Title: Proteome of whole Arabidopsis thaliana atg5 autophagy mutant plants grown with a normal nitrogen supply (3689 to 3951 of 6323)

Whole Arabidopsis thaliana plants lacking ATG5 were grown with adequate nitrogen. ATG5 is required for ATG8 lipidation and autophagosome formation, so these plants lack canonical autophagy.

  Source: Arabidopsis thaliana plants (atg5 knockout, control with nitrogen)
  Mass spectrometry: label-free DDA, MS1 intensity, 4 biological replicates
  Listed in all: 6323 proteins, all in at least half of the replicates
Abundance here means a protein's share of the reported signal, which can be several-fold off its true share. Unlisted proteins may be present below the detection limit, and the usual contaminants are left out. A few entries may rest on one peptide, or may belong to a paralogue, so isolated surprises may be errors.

symbol,protein,amount (ppm),seen in
At2g26730,Probable inactive receptor kinase At2g26730,8.3,4/4
AAPT2,Choline/ethanolaminephosphotransferase 2,8.3,4/4
HP30-2,Chloroplastic import inner membrane translocase subunit HP30-2,8.3,4/4
PSBT,"Photosystem II 5 kDa protein, chloroplastic",8.3,4/4
TSB2,"Tryptophan synthase beta chain 2, chloroplastic",8.2,4/4
RPL7A,Large ribosomal subunit protein uL30z,8.2,4/4
CYP22,Peptidyl-prolyl cis-trans isomerase CYP22,8.2,4/4
CYP89A9,Cytochrome P450 89A9,8.2,4/4
At1g64330,At1g64330,8.2,4/4
At5g45720,Protein STICHEL-like 4,8.2,4/4
DABB1,Stress-response A/B barrel domain-containing protein DABB1,8.2,4/4
At5g64830,Programmed cell death protein 2 C-terminal domain-containing protein,8.2,4/4
PCMP-H66,"Pentatricopeptide repeat-containing protein At2g15690, mitochondrial",8.1,4/4
At2g30710,Expressed protein,8.1,4/4
CWINV3,"Beta-fructofuranosidase, insoluble isoenzyme CWINV3",8.1,4/4
HEXO3,Beta-hexosaminidase 3,8.1,4/4
At4g31570,Nucleoporin,8.1,4/4
AT3G15690.2,"biotin/lipoyl attachment domain containing 3, BCCP-Like Protein 2",8.1,4/4
IPMS2,"2-isopropylmalate synthase 2, chloroplastic",8.1,4/4
BGAL9,Beta-galactosidase 9,8.1,4/4
BHP,Serine/threonine-protein kinase 12,8.1,4/4
GAPCP2,"Glyceraldehyde-3-phosphate dehydrogenase GAPCP2, chloroplastic",8.1,4/4
At5g19230,Uncharacterized GPI-anchored protein At5g19230,8.1,4/4
RD19A,Cysteine protease RD19A,8,4/4
At1g07830,Large ribosomal subunit protein uL29m,8,4/4
ALF4,Aberrant root formation protein 4,8,4/4
IPK2a,Inositol polyphosphate multikinase alpha,8,4/4
At2g29670,Uncharacterized protein At2g29670,8,4/4
At3g07460,Transmembrane protein,8,4/4
At3g60510,"3-hydroxyisobutyryl-CoA hydrolase-like protein 1, mitochondrial",8,4/4
At2g39630,Nucleotide-diphospho-sugar transferases superfamily protein,8,4/4
CYP97A3,"Protein LUTEIN DEFICIENT 5, chloroplastic",8,4/4
SCE1,SUMO-conjugating enzyme SCE1,8,4/4
DPMS1,Dolichol-phosphate mannosyltransferase subunit 1,8,4/4
At2g25950,PITH domain protein (DUF1000),8,4/4
At2g44790,Uclacyanin-2,7.9,4/4
ABCG32,ABC transporter G family member 32,7.9,4/4
ENODL17,Early nodulin-like protein 17,7.9,4/4
At3g52760,Protein YIP,7.8,4/4
AT4G14420.1,,7.8,4/4
SWO1,Protein SWOLLEN 1,7.8,4/4
At1g69340,(thale cress) hypothetical protein,7.8,4/4
RTNLB4,Reticulon-like protein B4,7.8,4/4
RPT2,Root phototropism protein 2,7.8,4/4
At5g64400,(thale cress) hypothetical protein,7.8,4/4
DUT,Deoxyuridine 5'-triphosphate nucleotidohydrolase,7.8,4/4
AT5G17270.1,,7.8,4/4
SMC1,Structural maintenance of chromosomes protein 1,7.8,4/4
At3g18760,Translation elongation factor EF1B/ribosomal protein S6 family protein,7.8,4/4
At5g15270,RNA-binding KH domain-containing protein,7.8,3/4
At1g53430,Probable LRR receptor-like serine/threonine-protein kinase At1g53430,7.7,4/4
At4g12310,"cytochrome P450, family 706, subfamily A, polypeptide 5",7.7,4/4
AT5G17070.1,,7.7,4/4
At4g00090,AT4g00090/F6N15_8,7.7,4/4
PTAC7,Protein PLASTID TRANSCRIPTIONALLY ACTIVE 7,7.7,4/4
At5g16040,At5g16040,7.7,4/4
RBG3,"Glycine-rich RNA-binding protein 3, mitochondrial",7.7,4/4
TIM17-2,Mitochondrial import inner membrane translocase subunit TIM17-2,7.7,4/4
GGP3,Gamma-glutamyl peptidase 3,7.7,4/4
PNM1,Small ribosomal subunit protein mL104 (rPPR9),7.7,4/4
PUB13,U-box domain-containing protein 13,7.7,4/4
At3g06035,Uncharacterized GPI-anchored protein At3g06035,7.7,4/4
RAR1,Cysteine and histidine-rich domain-containing protein RAR1,7.7,4/4
GPT2,"Glucose-6-phosphate/phosphate translocator 2, chloroplastic",7.7,4/4
CPSF100,Cleavage and polyadenylation specificity factor subunit 2,7.7,4/4
ASG2,Protein ALTERED SEED GERMINATION 2,7.7,4/4
At5g38660,ACCLIMATION OF PHOTOSYNTHESIS TO ENVIRONMENT,7.6,4/4
At2g19870,"rRNA methyltransferase 1, mitochondrial",7.6,4/4
AT4G16990.12,"RESISTANCE TO LEPTOSPHAERIA MACULANS 3, TIR-NBS16",7.6,4/4
TL20.3,"Thylakoid lumenal protein TL20.3, chloroplastic",7.6,4/4
AT1G03110.1,tRNA modification 82,7.6,4/4
At2g24420,AT2G24420 protein,7.6,4/4
XTH8,Probable xyloglucan endotransglucosylase/hydrolase protein 8,7.6,4/4
At1g65010,"Putative WEB family protein At1g65010, chloroplastic",7.6,4/4
LSH6,Protein LIGHT-DEPENDENT SHORT HYPOCOTYLS 6,7.6,4/4
TIC22L,"Protein TIC 22-like, chloroplastic",7.5,4/4
At2g28360,SIT4 phosphatase-associated family protein,7.5,4/4
PRIN2,"Protein PLASTID REDOX INSENSITIVE 2, chloroplastic",7.5,4/4
At5g02050,At5g02050,7.5,4/4
CYTB5-B,Cytochrome b5 isoform B,7.5,4/4
G6PD3,"Glucose-6-phosphate 1-dehydrogenase 3, chloroplastic",7.5,4/4
JJJ1,DNAJ protein JJJ1 homolog,7.5,4/4
AKR4C9,"NADPH-dependent aldo-keto reductase, chloroplastic",7.5,4/4
CAR11,Protein C2-DOMAIN ABA-RELATED 11,7.5,4/4
ZFWD2,Zinc finger CCCH domain-containing protein 63,7.5,4/4
APG,GDSL esterase/lipase APG,7.5,4/4
ICP55,"Intermediate cleaving peptidase 55, mitochondrial",7.5,4/4
At5g24460,Uncharacterized protein,7.5,4/4
At1g65220,W2 domain-containing protein,7.4,4/4
HEI10,E3 ubiquitin-protein ligase CCNB1IP1 homolog,7.4,4/4
At1g14620,Large ribosomal subunit protein mL46,7.4,4/4
At3g62790,NADH dehydrogenase [ubiquinone] iron-sulfur protein 5-B,7.4,4/4
At5g38940,Germin-like protein subfamily 1 member 11,7.4,4/4
MEE23,Monolignol oxidoreductase AtBBE-like 15,7.4,4/4
At3g25150,AT3g25150/MJL12_9,7.4,4/4
YSL4,Probable metal-nicotianamine transporter YSL4,7.4,4/4
At3g27180,At3g27180,7.4,4/4
At1g48570,RanBP2-type domain-containing protein,7.4,4/4
COG5,Conserved oligomeric Golgi complex subunit 5,7.3,4/4
At3g18230,Uncharacterized protein At3g18230,7.3,4/4
O3L4,Protein OXIDATIVE STRESS 3 LIKE 4,7.3,4/4
LTPG1,Non-specific lipid transfer protein GPI-anchored 1,7.3,4/4
At2g26370,At2g26370,7.3,4/4
PEX11E,Peroxisomal membrane protein 11E,7.3,4/4
GRIP,Protein GRIP,7.3,4/4
AOC3,"Allene oxide cyclase 3, chloroplastic",7.3,4/4
PYRR,"Riboflavin biosynthesis protein PYRR, chloroplastic",7.3,4/4
DIR13,Dirigent protein 13,7.3,4/4
AT3G57220.1,,7.3,4/4
At2g25430,Putative clathrin assembly protein At2g25430,7.3,4/4
XK1,D-ribulose kinase,7.3,4/4
UBC35,Ubiquitin-conjugating enzyme E2 35,7.2,4/4
At4g11860,Uncharacterized protein AT4g11860,7.2,4/4
At3g19340,Aminopeptidase (DUF3754),7.2,4/4
VPS32.1,Vacuolar protein sorting-associated protein 32 homolog 1,7.2,4/4
AL6,PHD finger protein ALFIN-LIKE 6,7.2,4/4
DWF5,7-dehydrocholesterol reductase,7.2,4/4
At4g33500,Probable protein phosphatase 2C 62,7.2,4/4
At5g49555,Pyridine nucleotide-disulfide oxidoreductase domain-containing protein 2,7.2,4/4
At4g15955,Alpha/beta-Hydrolases superfamily protein,7.2,4/4
At4g32605,AT4G32605 protein,7.2,4/4
At5g18550,Zinc finger CCCH domain-containing protein 58,7.2,4/4
AGL27,Agamous-like MADS-box protein AGL27,7.2,4/4
At4g13860,RNA-binding (RRM/RBD/RNP motifs) family protein,7.1,4/4
RPL3B,Large ribosomal subunit protein uL3m,7.1,4/4
EXO70B2,Exocyst complex component EXO70B2,7.1,4/4
SSL5,Protein STRICTOSIDINE SYNTHASE-LIKE 5,7.1,4/4
At5g65490,Protein ecdysoneless homolog,7.1,4/4
CuAOgamma1,Amine oxidase [copper-containing] gamma 1,7.1,4/4
ACA2,"Calcium-transporting ATPase 2, plasma membrane-type",7.1,4/4
SMD3A,Small nuclear ribonucleoprotein SmD3a,7.1,4/4
COG2,Conserved oligomeric Golgi complex subunit 2,7.1,4/4
TPC1,Two pore calcium channel protein 1,7.1,4/4
At4g37190,Protein misato homolog 1,7.1,4/4
IQM1,IQ domain-containing protein IQM1,7,4/4
PEX22,Peroxisome biogenesis protein 22,7,4/4
At5g38640,Translation initiation factor eIF2B subunit delta,7,4/4
AT1G51400.1,,7,4/4
At5g48335,At5g48335,7,4/4
At1g28660,GDSL esterase/lipase At1g28660,7,4/4
At2g32170,Uncharacterized protein At2g32170,7,4/4
At3g58470,Protein-lysine N-methyltransferase At3g58470,7,4/4
SCL5,Scarecrow-like protein 5,7,4/4
At2g18510,EMBRYO DEFECTIVE 2444,7,4/4
At2g15320,Leucine-rich repeat (LRR) family protein,7,4/4
ACER,Alkaline ceramidase,7,4/4
SE,Serrate RNA effector molecule,7,4/4
At1g75680,Endoglucanase 10,7,4/4
At1g20760,Arabidopsis thaliana EH domain containing protein 1,7,4/4
At4g09012,Mitochondrial ribosomal protein L27,6.9,4/4
PDAT1,Phospholipid:diacylglycerol acyltransferase 1,6.9,4/4
RFC2,Replication factor C subunit 2,6.9,4/4
NUA,Nuclear-pore anchor,6.9,4/4
At5g49980,Transport inhibitor response 1-like protein,6.9,4/4
PERK1,Proline-rich receptor-like protein kinase PERK1,6.9,4/4
At4g16180,Uncharacterized protein,6.9,4/4
At1g07310,Calcium-dependent lipid-binding (CaLB domain) family protein,6.9,4/4
At2g26210,Uncharacterized protein At2g26210,6.9,4/4
PH1,Pleckstrin homology domain-containing protein 1,6.9,4/4
RANGAP2,RAN GTPase-activating protein 2,6.9,4/4
PECT1,Ethanolamine-phosphate cytidylyltransferase,6.9,4/4
At3g07690,"Glycerol-3-phosphate dehydrogenase [NAD(+)] At3g07690, cytosolic",6.9,4/4
At1g04340,(thale cress) hypothetical protein,6.9,4/4
RNR1,Ribonucleoside-diphosphate reductase large subunit,6.9,4/4
At4g15640,Adenylyl cyclase,6.9,4/4
LSM8,Sm-like protein LSM8,6.9,4/4
TRI,Tropinone reductase homolog At2g29330,6.9,4/4
At4g21660,Spliceosome associated protein-like,6.8,4/4
At3g54130,Ataxin-3 homolog,6.8,4/4
AATP1,"ADP,ATP carrier protein 1, chloroplastic",6.8,4/4
At3g49055,Uncharacterized protein At3g49055,6.8,4/4
At2g25730,Zinc finger FYVE domain protein,6.8,4/4
At5g45920,GDSL esterase/lipase At5g45920,6.8,4/4
APUM24,Pumilio homolog 24,6.8,4/4
At3g19240,DEFECTIVE EMBRYO AND MERISTEMS 2,6.8,4/4
CRB,12S seed storage protein CRB,6.8,4/4
RH20,DEAD-box ATP-dependent RNA helicase 20,6.8,4/4
NHL3,NDR1/HIN1-like protein 3,6.8,4/4
At3g03320,ASCH domain-containing protein,6.8,4/4
At2g32600,At2g32600/T26B15.16,6.8,4/4
BDX,Protein BIIDXI,6.7,4/4
At5g24840,tRNA (guanine-N(7)-)-methyltransferase,6.7,4/4
PAM71-HL,"Protein PAM71-homolog, chloroplastic",6.7,4/4
IPT9,tRNA dimethylallyltransferase 9,6.7,4/4
At4g14100,Uncharacterized protein At4g14100,6.7,4/4
PP2A2,Serine/threonine-protein phosphatase PP2A-2 catalytic subunit,6.7,4/4
FIP37,FKBP12-interacting protein of 37 kDa,6.7,4/4
PPCS1,Phosphopantothenate--cysteine ligase 1,6.7,4/4
HMGB2,High mobility group B protein 2,6.7,4/4
REC3,Protein REDUCED CHLOROPLAST COVERAGE 3,6.7,4/4
CYP21-3,"Peptidyl-prolyl cis-trans isomerase CYP21-3, mitochondrial",6.7,4/4
matK,Maturase K,6.7,4/4
At2g25670,(thale cress) hypothetical protein,6.7,4/4
PHB4,"Prohibitin-4, mitochondrial",6.7,4/4
AT5G47680.1,tRNA modification 10,6.7,4/4
At3g19870,AP-5 complex subunit beta-like protein,6.7,4/4
At2g01220,Uncharacterized protein At2g01220,6.7,4/4
At1g07360,Zinc finger CCCH domain-containing protein 4,6.6,4/4
CRK9,Putative cysteine-rich receptor-like protein kinase 9,6.6,4/4
At1g10310,NADPH-dependent pterin aldehyde reductase,6.6,4/4
GET3D,"ATPase GET3D, chloroplastic",6.6,4/4
RANBPM,Ran-binding protein M homolog,6.6,4/4
AXL1,NEDD8-activating enzyme E1 regulatory subunit AXL,6.6,4/4
ANN3,Annexin D3,6.6,4/4
AT4G21445.1,CHLORORESPIRATORY REDUCTION 9,6.6,4/4
U2AF65B,Splicing factor U2af large subunit B,6.6,4/4
VCR,Varicose-related protein,6.6,4/4
RBP47C,Polyadenylate-binding protein RBP47C,6.6,4/4
At2g24230,Probable LRR receptor-like serine/threonine-protein kinase At2g24230,6.5,4/4
DBP,Remorin,6.5,4/4
At3g06770,Polygalacturonase Clade F 4,6.5,4/4
NEET,CDGSH iron-sulfur domain-containing protein NEET,6.5,4/4
ARD2,Acireductone dioxygenase 2,6.5,4/4
RBG6,Small ribosomal subunit protein mS86,6.5,4/4
At5g16150,Plastidic glucose transporter 4,6.5,4/4
Mge1,"GrpE protein homolog 1, mitochondrial",6.5,4/4
At1g03250,R3H domain protein,6.5,4/4
MORF5,"Multiple organellar RNA editing factor 5, chloroplastic/mitochondrial",6.5,4/4
AT5G62350.1,,6.5,4/4
RPT6B,26S proteasome regulatory subunit 8 homolog B,6.5,4/4
TOPP1,Serine/threonine-protein phosphatase PP1 isozyme 1,6.5,4/4
FMOGS-OX1,Flavin-containing monooxygenase FMO GS-OX1,6.5,4/4
At1g49140,NADH dehydrogenase [ubiquinone] 1 beta subcomplex subunit 10-A,6.5,4/4
At4g22000,(thale cress) hypothetical protein,6.5,4/4
AAC3,"ADP,ATP carrier protein 3, mitochondrial",6.5,4/4
AT3G24200.2,,6.5,4/4
At1g48440,Endoplasmic reticulum transmembrane protein,6.4,4/4
HMGB5,High mobility group B protein 5,6.4,4/4
At4g21770,"RNA pseudouridine synthase 6, chloroplastic",6.4,4/4
HXK2,Hexokinase-2,6.4,4/4
KAT1,"3-ketoacyl-CoA thiolase 1, peroxisomal",6.4,4/4
RRP5,rRNA biogenesis protein RRP5,6.4,4/4
At4g18905,Transducin/WD40 repeat-like superfamily protein,6.4,4/4
At4g03230,G-type lectin S-receptor-like serine/threonine-protein kinase At4g03230,6.4,4/4
CYP18-1,Peptidyl-prolyl cis-trans isomerase CYP18-1,6.4,4/4
At1g05270,(thale cress) hypothetical protein,6.4,4/4
PDR2,Probable manganese-transporting ATPase PDR2,6.4,4/4
SCPL42,Serine carboxypeptidase-like 42,6.4,4/4
PDL2,"Pterin-4-alpha-carbinolamine dehydratase 2, mitochondrial",6.4,4/4
At5g20600,AT5g20600/F7C8_190,6.3,4/4
DJ1C,Protein DJ-1 homolog C,6.3,4/4
At2g24395,Uncharacterized protein,6.3,4/4
NRPB1,DNA-directed RNA polymerase II subunit RPB1,6.3,4/4
PME1,Pectinesterase 1,6.3,4/4
BSK1,Serine/threonine-protein kinase BSK1,6.3,4/4
PFK4,"ATP-dependent 6-phosphofructokinase 4, chloroplastic",6.3,4/4
SIK1,Serine/threonine-protein kinase 1,6.3,4/4
DAD1,Dolichyl-diphosphooligosaccharide--protein glycosyltransferase subunit DAD1,6.2,4/4
At1g20430,Uncharacterized protein,6.2,4/4
At1g23280,Protein MAK16 homolog,6.2,4/4
GRXC5,"Glutaredoxin-C5, chloroplastic",6.2,4/4
PES1,"Phytyl ester synthase 1, chloroplastic",6.2,4/4
MIP3,Sec1 family domain-containing protein MIP3,6.2,4/4
At5g27560,"DUF1995 domain protein, putative (DUF1995)",6.2,4/4
COG1,Conserved oligomeric Golgi complex subunit 1,6.2,4/4
SBT1.3,Subtilisin-like protease SBT1.3,6.2,4/4
EIF4B1,Eukaryotic translation initiation factor 4B1,6.2,4/4
PCNA,Proliferating cellular nuclear antigen 1,6.2,4/4
CRRSP55,Cysteine-rich repeat secretory protein 55,6.2,4/4
ACA10,"Calcium-transporting ATPase 10, plasma membrane-type",6.2,4/4
At2g41490,UDP-glcnac-adolichol phosphate glcnac-1-p-transferase,6.2,4/4
AHA3,"ATPase 3, plasma membrane-type",6.2,4/4
RBCX2,"Chaperonin-like RbcX protein 2, chloroplastic",6.2,4/4